Title: Mus musculus Fga – Fibrinogen alpha chain (entries 1 to 156 of 313)

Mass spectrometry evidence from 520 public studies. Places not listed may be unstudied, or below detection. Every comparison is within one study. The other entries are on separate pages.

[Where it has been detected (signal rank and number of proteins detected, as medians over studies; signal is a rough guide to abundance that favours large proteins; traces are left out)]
cecal submucosal edema  no. 1 of 2100 (1 study)
kidney abscess (Mus musculus with Staphylococcus aureus)  no. 7 of 2100 (1 study)
blood plasma (Mus musculus with Candida albicans)  no. 4 of 450 (1 study)
abscess interface (Mus musculus with Staphylococcus aureus)  no. 9 of 2200 (1 study)
synovial fluid  no. 11 of 2000 (1 study)
kidney cortex  no. 18 of 1800 (1 study)
blood plasma  no. 10 of 450 (20 studies, middle half 9 to 18)
amniotic fluid  no. 26 of 530 (1 study)
ascites  no. 48 of 1500 (2 studies, 41 to 54)
epididymal white adipose tissue  no. 100 of 4800 (5 studies, 84 to 280)
blood basophils  no. 94 of 3700 (1 study)
peritoneal fluid  no. 20 of 160 (1 study)
gonadal white adipose tissue  no. 59 of 1000 (1 study)
lung tumor  no. 140 of 5000 (2 studies, 100 to 170)
afferent mesenteric lymph  no. 36 of 330 (1 study)
feces (microbial community with Mus musculus)  no. 57 of 750 (1 study)
back skin  no. 130 of 3600 (1 study)
blood serum  no. 50 of 520 (5 studies, 8 to 200)
kidney (Mus musculus with Mouse kidney parvovirus)  no. 100 of 2100 (1 study)
right atrium  no. 160 of 5500 (2 studies, 130 to 200)
subcutaneous white adipose tissue  no. 180 of 6100 (3 studies, 170 to 280)
pancreatic ductal adenocarcinoma xenograft (Homo sapiens with Mus musculus)  no. 140 of 2800 (1 study)
urinary catheter (Mus musculus with Enterococcus faecalis)  no. 30 of 140 (1 study)
efferent mesenteric lymph  no. 50 of 350 (1 study)
diaphragm  no. 210 of 6100 (1 study)
nucleus pulposus  no. 180 of 4300 (1 study)
left atrium  no. 210 of 5300 (2 studies, 150 to 270)
aorta  no. 160 of 2800 (6 studies, 41 to 430)
spleen  no. 240 of 6300 (12 studies, middle half 150 to 540)
middle cerebral artery  no. 110 of 1100 (1 study)
periodontal ligament  no. 73 of 500 (1 study)
sciatic nerve  no. 250 of 5500 (6 studies, 130 to 460)
aortic arch  no. 140 of 1700 (3 studies, 74 to 300)
tendon  no. 170 of 2300 (3 studies, 22 to 430)
bronchoalveolar lavage fluid  no. 92 of 690 (4 studies, 34 to 120)
small mesenteric artery  no. 120 of 1100 (1 study)
cerebrospinal fluid  no. 110 of 900 (8 studies, middle half 73 to 140)
neuroblastoma tumor  no. 340 of 8200 (2 studies, 220 to 460)
forepaw  no. 220 of 3500 (1 study)
gonadal adipose tissue  no. 310 of 6400 (1 study)
visceral adipose tissue  no. 310 of 6300 (2 studies, 180 to 430)
adipose tissue  no. 320 of 6500 (1 study)
subcutaneous adipose tissue  no. 330 of 6200 (2 studies, 180 to 480)
ovary  no. 350 of 6900 (2 studies, 320 to 380)
thoracic aorta  no. 290 of 4400 (2 studies, 200 to 380)
lineage-negative bone marrow cells  no. 290 of 4000 (1 study)
skin  no. 250 of 2600 (4 studies, 99 to 1400)
heart  no. 280 of 3400 (38 studies, middle half 210 to 410)
left ventricle  no. 340 of 4700 (6 studies, 240 to 510)
mammary xenograft tumor (Homo sapiens with Mus musculus)  no. 460 of 8100 (1 study)
lung  no. 370 of 5000 (21 studies, middle half 180 to 490)
heart left ventricle  no. 270 of 2500 (8 studies, middle half 180 to 330)
saliva  no. 280 of 2700 (1 study)
peripheral nerve  no. 300 of 2900 (1 study)
heart infarct border zone  no. 300 of 2900 (1 study)
right ventricle  no. 400 of 4800 (4 studies, 160 to 540)
brown adipose tissue  no. 360 of 3800 (12 studies, middle half 300 to 410)
paw skin  no. 500 of 6900 (2 studies, 390 to 620)
hepatocytes  no. 470 of 5300 (4 studies, 270 to 750)
muscle  no. 310 of 2200 (2 studies, 250 to 370)
muscle-tendon junction  no. 390 of 3400 (1 study)
urine  no. 170 of 610 (3 studies, 130 to 310)
bone marrow  no. 460 of 4400 (4 studies, 230 to 800)
myeloid-derived suppressor cells  no. 130 of 340 (1 study)
liver  no. 470 of 4300 (99 studies, middle half 280 to 600)
superior mesenteric artery  no. 350 of 2400 (1 study)
kidney  no. 540 of 5100 (27 studies, middle half 380 to 820)
alveolar macrophages  no. 490 of 4000 (1 study)
bone marrow stromal cells  no. 230 of 800 (1 study)
colon (Mus musculus with Citrobacter rodentium)  no. 560 of 4700 (1 study)
oral lavage  no. 120 of 200 (1 study)
cerebral microvessels  no. 420 of 2300 (1 study)
tibialis anterior muscle  no. 400 of 1900 (4 studies, 390 to 1100)
submandibular gland  no. 580 of 3900 (1 study)
blood myeloid cells  no. 720 of 6000 (1 study)
embryo head  no. 820 of 7400 (1 study)
dorsal root ganglion  no. 850 of 7900 (3 studies, 650 to 3200)
thymus  no. 870 of 7900 (2 studies, 560 to 1200)
sublingual gland  no. 630 of 3900 (1 study)
soleus muscle  no. 660 of 4200 (7 studies, 380 to 1100)
skeletal muscle  no. 590 of 3200 (16 studies, middle half 310 to 830)
primary hepatocytes  no. 740 of 4900 (2 studies, 320 to 1200)
testis  no. 770 of 5200 (9 studies, middle half 720 to 860)
glomerulus  no. 850 of 6100 (5 studies, 99 to 1300)
skeletal muscle fibers  no. 350 of 1000 (2 studies, 290 to 420)
circle of Willis  no. 720 of 4000 (1 study)
pancreas  no. 870 of 4800 (4 studies, 37 to 1000)
rectus femoris muscle  no. 650 of 2700 (1 study)
femur  no. 780 of 3700 (2 studies, 340 to 1200)
extensor digitorum longus muscle  no. 760 of 3400 (2 studies, 700 to 820)
ileum  no. 830 of 3800 (2 studies, 300 to 1400)
aortic root  no. 680 of 2400 (1 study)
gastrocnemius muscle  no. 780 of 3100 (6 studies, 340 to 1500)
cecum  no. 960 of 4200 (1 study)
flexor digitorum brevis muscle  no. 600 of 1700 (1 study)
bone marrow inflammatory monocytes  no. 1200 of 6700 (1 study)
jejunum  no. 1100 of 5400 (3 studies, 1000 to 1400)
small intestine  no. 1200 of 6000 (2 studies, 1000 to 1300)
back skin dermis  no. 680 of 1900 (1 study)
splenic red pulp macrophages  no. 1300 of 6400 (1 study)
intestinal crypts  no. 1000 of 3800 (2 studies, 670 to 1300)
cochlea  no. 590 of 1300 (1 study)
calvaria  no. 1100 of 4600 (1 study)
spinal cord  no. 960 of 3300 (5 studies, 350 to 1400)
forearm bone  no. 1400 of 6400 (1 study)
quadriceps muscle  no. 970 of 3100 (3 studies, 530 to 1400)
prefrontal cortex  no. 1300 of 5600 (4 studies, 540 to 1900)
triceps brachii muscle  no. 790 of 2000 (1 study)
cornea  no. 590 of 1100 (1 study)
colon  no. 1100 of 3700 (10 studies, middle half 510 to 1400)
ear dermis  no. 800 of 2000 (1 study)
stomach  no. 1600 of 7700 (3 studies, 820 to 2000)
embryo  no. 1400 of 5700 (1 study)
prostate  no. 1000 of 3100 (2 studies, 660 to 1400)
cardiac outflow tract  no. 1500 of 6200 (1 study)
hypothalamus  no. 1500 of 6200 (6 studies, 560 to 2800)
cecal contents (microbial community with Mus musculus)  no. 830 of 1800 (1 study)
kidney glomerulus  no. 1800 of 8800 (1 study)
proximal colon  no. 1500 of 5900 (1 study)
intestine  no. 1600 of 6000 (4 studies, 640 to 2600)
pelvis  no. 1600 of 6100 (1 study)
intestinal smooth muscle  no. 660 of 960 (1 study)
colonic mucus  no. 830 of 1500 (1 study)
brain  no. 1700 of 5900 (25 studies, middle half 1300 to 2300)
large intestine  no. 2000 of 7300 (1 study)
brainstem  no. 1400 of 3300 (1 study)
colon epithelial cells  no. 2000 of 6800 (3 studies, 1200 to 2300)
tail tendon  no. 1200 of 2300 (1 study)
cerebellum  no. 1500 of 3600 (9 studies, middle half 1400 to 2100)
thalamus  no. 2400 of 8800 (1 study)
distal colon  no. 2000 of 6000 (1 study)
cardiomyocytes  no. 2000 of 5800 (2 studies, 1700 to 2200)
posterior presomitic mesoderm  no. 2300 of 7400 (1 study)
bloodstream-form parasites (Trypanosoma brucei brucei with Mus musculus)  no. 2000 of 5300 (1 study)
hippocampus  no. 2000 of 4900 (21 studies, middle half 1900 to 2900)
cerebral cortex  no. 2000 of 4800 (12 studies, middle half 1800 to 2200)
sperm  no. 1900 of 3800 (2 studies, 1200 to 2500)
brain endothelial cells  no. 1900 of 3700 (2 studies, 1500 to 2300)
olfactory bulb  no. 1900 of 3600 (3 studies, 1200 to 2500)
lung neutrophils  no. 2000 of 3800 (1 study)
frontal cortex  no. 2400 of 5400 (2 studies, 1900 to 2800)
midbrain  no. 2400 of 5100 (1 study)
kidney tubules  no. 2600 of 6100 (2 studies, 1800 to 3500)
gastric epithelial cells  no. 2300 of 4400 (1 study)
peritoneal exudate cells  no. 2400 of 4700 (1 study)
cortico-hippocampal neurons  no. 2200 of 3800 (1 study)
anterior presomitic mesoderm  no. 3100 of 7500 (1 study)
liver-recruited macrophages  no. 2500 of 4600 (1 study)
colon epithelium (Mus musculus with Citrobacter rodentium)  no. 2900 of 6300 (1 study)
somites  no. 3200 of 7500 (1 study)
gonadal white adipocytes  no. 3200 of 7600 (1 study)
glomeruli  no. 3700 of 9700 (1 study)
hippocampal graft (Homo sapiens with Mus musculus)  no. 3300 of 7600 (1 study)
nucleus accumbens  no. 2800 of 5400 (1 study)
retina  no. 2600 of 4500 (7 studies, 1600 to 4000)
ventral tegmental area  no. 2300 of 3200 (1 study)